# I79_009199 Polypyrimidine tract-binding protein 1 in Cricetulus griseus

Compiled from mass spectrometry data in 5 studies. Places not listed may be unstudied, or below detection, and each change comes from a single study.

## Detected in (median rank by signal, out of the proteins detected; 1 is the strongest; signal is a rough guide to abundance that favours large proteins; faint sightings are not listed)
CHO-K1GS cells: no. 130 of 4700 (1 study)
CHO-K1 cells: no. 220 of 4400 (3 studies, 160 to 360)

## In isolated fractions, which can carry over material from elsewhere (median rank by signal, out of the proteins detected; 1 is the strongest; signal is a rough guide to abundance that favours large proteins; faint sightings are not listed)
CHO cells, subcellular fractions pooled: no. 200 of 4600 (1 study)
CHO cells, culture medium: no. 200 of 1400 (1 study)